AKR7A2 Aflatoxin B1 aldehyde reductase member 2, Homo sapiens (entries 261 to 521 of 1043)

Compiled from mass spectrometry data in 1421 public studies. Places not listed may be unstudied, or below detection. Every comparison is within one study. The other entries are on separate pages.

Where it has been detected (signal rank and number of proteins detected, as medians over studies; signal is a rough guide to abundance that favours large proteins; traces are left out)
• AsPC-1 cells | #880 of 4000 (3 studies, 750 to 940)
• dental pulp stem cells | #920 of 4400 (1 study)
• DAOY cells | #1100 of 5900 (2 studies, 770 to 1400)
• iPSC-derived endothelial cells | #1200 of 6700 (1 study)
• HUVEC-CS cells | #1100 of 5900 (1 study)
• pericytes (Homo sapiens with Human immunodeficiency virus 1 with Severe acute respiratory syndrome coronavirus 2) | #1100 of 6500 (1 study)
• regulatory T cells | #780 of 3100 (1 study)
• MM6 cells | #1100 of 5900 (1 study)
• thyroid | #620 of 1900 (3 studies, 370 to 640)
• OMM2.5 cells | #820 of 3400 (1 study)
• H460 cells | #1200 of 6500 (1 study)
• osteosarcoma cells | #1200 of 7100 (1 study)
• epidermis of skin equivalent | #860 of 3700 (1 study)
• CHLA-266 cells | #750 of 2700 (1 study)
• valve interstitial cells | #1200 of 7600 (1 study)
• Caco-2 cells | #1000 of 4900 (6 studies, 400 to 1800)
• HepG2 cells | #1100 of 6000 (20 studies, middle half 840 to 1500)
• dermal interstitial fluid | #520 of 1300 (1 study)
• cartilage | #360 of 620 (1 study)
• glioblastoma tumor | #810 of 3100 (1 study)
• OVSAHO cells | #1000 of 5000 (1 study)
• OCI-AML2 cells | #1100 of 5200 (2 studies, 820 to 1300)
• giant cell tumor of bone cells | #1200 of 7000 (1 study)
• lung tumor | #1000 of 4700 (5 studies, 870 to 1700)
• right atrial appendage | #920 of 3900 (1 study)
• ocular surface | #580 of 1600 (1 study)
• fibroblastic foci | #650 of 2000 (2 studies, 530 to 780)
• macrophages | #880 of 3600 (2 studies, 660 to 1100)
• iPSC-derived astrocytes (Homo sapiens with JC polyomavirus) | #1300 of 7600 (1 study)
• LM3 cells | #1100 of 5300 (1 study)
• liver spheroids | #900 of 3700 (2 studies, 820 to 980)
• urine | #620 of 1700 (4 studies, 190 to 1100)
• LNCaP cells | #1100 of 6000 (7 studies, 770 to 1900)
• ileal surface epithelium | #480 of 1100 (1 study)
• monocytes (Homo sapiens with Zika virus) | #790 of 2800 (1 study)
• SIG-M5 cells | #1100 of 5800 (1 study)
• iPSC-derived neuronal cells | #1300 of 7600 (1 study)
• nasal epithelium ALI culture | #980 of 4300 (1 study)
• dermal fibroblasts | #1100 of 5300 (10 studies, middle half 910 to 1300)
• neuroepithelial stem cells | #850 of 3200 (1 study)
• skin organoid epidermis | #1300 of 7100 (1 study)
• ovarian carcinoma | #990 of 4400 (1 study)
• QBI-293 cells | #1300 of 7000 (1 study)
• monocytes | #810 of 2900 (4 studies, 740 to 1100)
• carotid atherosclerotic plaque | #830 of 3000 (2 studies, 540 to 1100)
• CD34+ bone marrow cells | #970 of 4100 (1 study)
• urothelial tumor cells | #920 of 3700 (1 study)
• Flp-In 293 cells | #1300 of 7700 (1 study)
• lung | #860 of 3200 (10 studies, middle half 660 to 1200)
• CD4+ T cells | #1100 of 5200 (4 studies, 800 to 3200)
• thrombus | #640 of 1800 (2 studies, 330 to 950)
• mature scar | #570 of 1400 (1 study)
• VL-17A cells | #1200 of 6100 (1 study)
• cartilage chondrocytes | #850 of 3100 (1 study)
• pancreatic cancer cell lines | #900 of 3500 (1 study)
• tear fluid and conjunctival cells | #500 of 1100 (1 study)
• hESC-derived organoids | #1300 of 7200 (1 study)
• U1 cells (Homo sapiens with Human immunodeficiency virus 1) | #1200 of 6400 (1 study)
• exocrine pancreas | #1200 of 5800 (2 studies, 470 to 1900)
• KGN cells | #980 of 4100 (3 studies, 910 to 1000)
• monocyte-derived macrophages | #960 of 3900 (10 studies, middle half 760 to 1400)
• coronary artery smooth muscle cells | #920 of 3600 (2 studies, 830 to 1000)
• spleen | #870 of 3200 (1 study)
• leukocytes | #460 of 880 (1 study)
• pericytes (Homo sapiens with Severe acute respiratory syndrome coronavirus 2) | #1200 of 6500 (1 study)
• nasal epithelium ALI culture (Homo sapiens with Severe acute respiratory syndrome coronavirus 2) | #1000 of 4300 (1 study)
• brown adipocytes | #860 of 3100 (1 study)
• sonicate fluid | #810 of 2700 (1 study)
• motor cortex | #860 of 3000 (1 study)
• OPM-2 cells | #1400 of 8100 (1 study)
• transplanted colon organoids | #1100 of 4700 (1 study)
• exocrine pancreas parenchyma | #770 of 2500 (1 study)
• lymphoma cell lines | #1500 of 9100 (1 study)
• ARPE-19 cells | #1300 of 6600 (2 studies, 810 to 1700)
• sputum | #730 of 2200 (2 studies, 630 to 840)
• iPSC-derived midbrain dopaminergic neurons | #1300 of 6800 (2 studies, 1200 to 1400)
• kidney organoids | #970 of 3800 (2 studies, 870 to 1100)
• bone marrow mesenchymal progenitor cells | #920 of 3500 (1 study)
• Panc-1 cells | #1200 of 5600 (8 studies, middle half 880 to 1200)
• HL-60 cells | #1200 of 5400 (5 studies, 980 to 1700)
• BT-20 cells | #1200 of 6000 (2 studies, 540 to 1900)
• umbilical vein endothelial cells | #1200 of 5600 (4 studies, 960 to 1700)
• HEK293T cells | #1200 of 5400 (44 studies, middle half 920 to 1700)
• mural thrombus | #660 of 1700 (1 study)
• trophoblast stem cells | #1100 of 5200 (2 studies, 870 to 1400)
• intervertebral disc | #590 of 1400 (1 study)
• ML-2 cells | #1200 of 5800 (1 study)
• bile | #720 of 2000 (2 studies, 540 to 900)
• mammary gland | #490 of 950 (1 study)
• SW480 cells | #1300 of 6700 (8 studies, middle half 1100 to 1700)
• mammary xenograft tumor (Homo sapiens with Mus musculus) | #1400 of 8100 (1 study)
• meninges | #840 of 2800 (2 studies, 330 to 1400)
• acute myeloid leukemia cells | #1000 of 4300 (1 study)
• hepatocyte spheroids | #900 of 3200 (3 studies, 880 to 1000)
• glioblastoma cells | #960 of 3600 (7 studies, 560 to 3300)
• iPSC-derived macrophages | #1100 of 4500 (4 studies, 1000 to 2400)
• differentiated neural progenitor cells | #1200 of 5900 (1 study)
• Expi293F cells | #940 of 3400 (1 study)
• myoblasts (Homo sapiens with Zika virus) | #920 of 3300 (1 study)
• LP-1 cells | #1500 of 8100 (1 study)
• BT-474 cells | #1200 of 5800 (4 studies, 810 to 3700)
• blood neutrophils | #960 of 3500 (10 studies, middle half 760 to 1300)
• colorectal tumor | #1000 of 4000 (5 studies, 740 to 2800)
• myoblasts | #840 of 2700 (2 studies, 770 to 910)
• gastric tumor tissue | #630 of 1500 (1 study)
• H4 cells | #1200 of 5100 (1 study)
• iPSC-derived myoblasts | #1200 of 5700 (1 study)
• PSN1 cells | #1600 of 8900 (1 study)
• LNCaP-abl cells | #710 of 1900 (1 study)
• urinary bladder | #910 of 3100 (2 studies, 750 to 1100)
• esophageal epithelium | #830 of 2500 (1 study)
• iPSC-derived cardiomyocytes | #1300 of 6000 (7 studies, 500 to 1600)
• HUVEC | #1300 of 6300 (6 studies, 1000 to 3900)
• ME-1 cells | #1300 of 5800 (1 study)
• iPSC-derived astrocytes | #1400 of 6800 (4 studies, 460 to 2400)
• induced hepatocytes | #1300 of 5900 (1 study)
• dental pulp | #500 of 870 (1 study)
• intermediate monocytes | #1100 of 4100 (1 study)
• SupT1 cells | #800 of 2300 (1 study)
• tumor | #1300 of 6200 (1 study)
• PNT1A cells | #1200 of 5300 (1 study)
• glomerulus | #720 of 1800 (5 studies, 500 to 950)
• Caki-1 cells | #790 of 2200 (1 study)
• HCT116 cells | #1300 of 5600 (30 studies, middle half 1100 to 1700)
• thymus | #940 of 3100 (1 study)
• Ramos cells | #1100 of 4500 (5 studies, 850 to 1800)
• colon organoids | #980 of 3300 (3 studies, 440 to 1100)
• Tig120 fibroblasts | #1000 of 3500 (1 study)
• MCF7-TR cells | #960 of 3100 (1 study)
• Burkitt lymphoma tumor | #1200 of 4900 (1 study)
• BJ fibroblasts | #850 of 2500 (1 study)
• ABC-1 cells | #990 of 3300 (1 study)
• frontal lobe | #930 of 3000 (1 study)
• iPSC-derived neurons | #1400 of 6600 (5 studies, 700 to 2000)
• bone marrow reticulocytes | #720 of 1700 (1 study)
• CD4+CCR6+ T cells | #1200 of 5000 (1 study)
• gastric cancer cell lines | #1500 of 7500 (1 study)
• prefrontal cortex | #700 of 1600 (3 studies, 310 to 1300)
• skin fibroblasts | #1100 of 4300 (8 studies, middle half 810 to 1300)
• cardiac fibroblasts | #980 of 3200 (2 studies, 900 to 1100)
• AC16 cells | #1400 of 6500 (2 studies, 1100 to 1700)
• MM.1S cells | #1300 of 5600 (8 studies, middle half 1000 to 1600)
• rectal cancer | #1100 of 4000 (1 study)
• liver microtissues | #630 of 1300 (1 study)
• pancreatic β-like cell spheroids | #850 of 2400 (1 study)
• granulosa cells | #1100 of 4000 (4 studies, 980 to 1400)
• peripheral blood AML blasts | #1300 of 5500 (1 study)
• cardiac organoids | #1300 of 5200 (2 studies, 840 to 1700)
• epithelial cells | #940 of 2900 (1 study)
• HEK293 cells | #1300 of 5500 (48 studies, middle half 1100 to 1700)
• BLM cells | #1500 of 7700 (1 study)
• BJ-5ta cells | #1400 of 6400 (1 study)
• skeletal muscle | #810 of 2100 (17 studies, middle half 590 to 910)
• cultured cancer cells | #1600 of 8300 (1 study)
• H1299 cells | #1500 of 7300 (3 studies, 880 to 1800)
• U937 cells | #1300 of 5400 (6 studies, 490 to 1400)
• appendix | #790 of 2000 (1 study)
• SW1990 cells | #1500 of 7000 (1 study)
• BEAS-2B cells | #1300 of 5100 (2 studies, 820 to 1700)
• esophagus | #930 of 2800 (6 studies, 160 to 1300)
• cytotrophoblast progenitor cells | #960 of 2900 (1 study)
• OE19 cells | #1000 of 3200 (1 study)
• tumor-associated macrophages | #1200 of 4700 (2 studies, 1000 to 1400)
• HFF-1 cells (Homo sapiens with Monkeypox virus) | #980 of 3000 (1 study)
• myocardium | #950 of 2800 (1 study)
• bone marrow stromal cells | #950 of 2800 (2 studies, 570 to 1300)
• ascending colon | #850 of 2300 (1 study)
• BT40 cells | #1200 of 4600 (1 study)
• hepatic progenitor cells | #1000 of 3400 (1 study)
• MCF7 and T47D cells | #1500 of 7400 (1 study)
• oral squamous cell carcinoma | #1200 of 4600 (1 study)
• MCF-7 cells | #1200 of 4700 (29 studies, middle half 930 to 1500)
• A549-ACE2 cells (Homo sapiens with Severe acute respiratory syndrome-related coronavirus) | #1400 of 5700 (1 study)
• LNCaP AI cells | #1500 of 6700 (1 study)
• induced neurons | #1400 of 5900 (5 studies, 1200 to 2200)
• saliva | #580 of 1000 (1 study)
• lung alveoli | #740 of 1700 (1 study)
• bronchial epithelial cells | #1300 of 5500 (1 study)
• SNU-387 cells | #1400 of 6300 (2 studies, 860 to 2000)
• MelJuSo cells | #1300 of 5000 (2 studies, 1000 to 1600)
• myotubes | #910 of 2500 (3 studies, 720 to 1200)
• neutrophils | #980 of 2900 (5 studies, 900 to 1200)
• myospheres | #910 of 2500 (1 study)
• neural stem cells | #1700 of 8400 (2 studies, 1300 to 2000)
• RMG-1 cells | #920 of 2500 (1 study)
• ReN-derived astrocytes | #880 of 2300 (1 study)
• diffuse intrinsic pontine glioma cells | #940 of 2600 (1 study)
• PC-3 cells | #1400 of 5800 (10 studies, middle half 890 to 1800)
• gastric tumor tissue immune cells | #740 of 1600 (1 study)
• urothelial tumoroids | #1100 of 3800 (1 study)
• A375R cells | #1400 of 5600 (1 study)
• H226 cells | #1000 of 3100 (1 study)
• aortic smooth muscle cells | #1300 of 5300 (1 study)
• testis | #1200 of 3900 (2 studies, 970 to 1300)
• MDA-MB-231 cells | #1300 of 4700 (32 studies, middle half 990 to 1500)
• Purkinje cells | #1100 of 3400 (1 study)
• nucleus pulposus | #540 of 830 (1 study)
• LS174T cells | #1300 of 4700 (2 studies)
• Kasumi-1 cells | #1300 of 4500 (3 studies, 860 to 1700)
• surgical drain fluid | #770 of 1700 (1 study)
• MIA PaCa-2 cells | #1300 of 5100 (13 studies, middle half 950 to 1500)
• middle temporal gyrus | #1100 of 3200 (1 study)
• K562 cells | #1500 of 5900 (23 studies, middle half 1100 to 1700)
• kidney tubular epithelial cells | #1800 of 9200 (1 study)
• pheochromocytoma cells | #1100 of 3600 (1 study)
• luminal progenitor cells | #1400 of 5800 (1 study)
• JeKo-1 cells | #1400 of 5500 (1 study)
• A375 cells | #1500 of 5900 (14 studies, middle half 980 to 1700)
• temporal cortex | #1300 of 4800 (2 studies)
• intestine | #930 of 2400 (2 studies, 590 to 1300)
• PANC-1 and stellate cell co-culture | #890 of 2200 (1 study)
• SKM-1 cells | #1500 of 6000 (1 study)
• 3D intestinal model (Homo sapiens with Entamoeba histolytica) | #670 of 1200 (1 study)
• neural progenitor cells | #1500 of 6500 (4 studies, 760 to 3400)
• gastric tumor stroma | #750 of 1500 (1 study)
• fibroblasts | #1600 of 6800 (5 studies, 840 to 2500)
• U251 cells | #1600 of 6600 (2 studies, 1100 to 2000)
• mesenchymal stem cells | #1300 of 4800 (4 studies, 1100 to 1700)
• tumor pericytes | #1400 of 5600 (1 study)
• Hs 578T cells | #1400 of 5600 (2 studies, 920 to 2000)
• HEK293T cells (Homo sapiens with Human immunodeficiency virus 1) | #540 of 800 (1 study)
• testicular peritubular cells | #980 of 2600 (2 studies, 750 to 1200)
• HBEC3-KT cells | #1300 of 4600 (1 study)
• small intestine epithelium | #580 of 890 (1 study)
• dermal microvascular endothelial cells | #1600 of 6700 (2 studies, 1400 to 1800)
• VCaP cells | #1500 of 6300 (2 studies, 1200 to 1900)
• A549-ACE2 cells (Homo sapiens with Severe acute respiratory syndrome coronavirus 2) | #1500 of 5700 (3 studies, 1400 to 1500)
• iPSC-derived neural cells | #1800 of 8300 (1 study)
• AMO-1 cells | #1200 of 3900 (2 studies, 1100 to 1400)
• sperm | #1100 of 3300 (8 studies, middle half 770 to 1300)
• UPMM2 cells | #1100 of 3000 (1 study)
• brain microvascular endothelial cells | #1400 of 4900 (5 studies, 1200 to 1500)
• RPMI-8226 cells | #1500 of 6200 (2 studies, 1300 to 1800)
• A549-ACE2 cells | #1500 of 5700 (3 studies, 1200 to 1600)
• GSC456 glioblastoma stem cells | #1600 of 7000 (1 study)
• terminal ileum | #760 of 1500 (1 study)
• endometrial stromal cells | #700 of 1300 (1 study)
• HMC3 cells | #1800 of 8100 (2 studies, 1200 to 2300)
• HAP1 cells | #1700 of 7100 (11 studies, middle half 1400 to 1800)
• type 1 skeletal muscle fibers | #860 of 1900 (1 study)
• Panc 10.05 cells | #1500 of 5500 (1 study)
• Hep3B2.1-7 cells | #1600 of 6600 (1 study)
• HEK293T cells (Homo sapiens with Human immunodeficiency virus 2) | #590 of 890 (1 study)
• induced regulatory T cells | #1200 of 3500 (1 study)
• alveoli | #740 of 1400 (1 study)
• CD8+ T cells | #1000 of 2600 (3 studies, 900 to 1300)
• MO3.13 cells | #1100 of 3200 (1 study)
• HGEK-16 gingival keratinocytes (Homo sapiens with Aggregatibacter aphrophilus) | #1100 of 3300 (1 study)
• sensorimotor cortex | #1100 of 3200 (1 study)
• Caco-2 cells (Homo sapiens with Severe acute respiratory syndrome coronavirus 2) | #1400 of 5100 (4 studies, 1200 to 1600)
• HEL92.1.7 cells | #1500 of 5800 (1 study)
• B cells | #1100 of 2900 (3 studies, 520 to 1200)
• iPSC-derived podocytes | #1200 of 3400 (1 study)
• astrocytes (Homo sapiens with Human immunodeficiency virus 1 with Severe acute respiratory syndrome coronavirus 2) | #1500 of 5600 (1 study)
• low-grade serous ovarian carcinoma cell lines | #1500 of 5500 (1 study)
• SK-OV-3 cells | #1300 of 4400 (4 studies, 930 to 1400)
• naive B cells | #1200 of 3300 (2 studies, 950 to 1400)
• RPE1 cells | #1100 of 3000 (5 studies, 670 to 1600)
• HFFF2 cells | #1700 of 6700 (1 study)
• skeletal muscle fibers | #1000 of 2400 (5 studies, 600 to 1600)
• vertebra | #1500 of 5700 (1 study)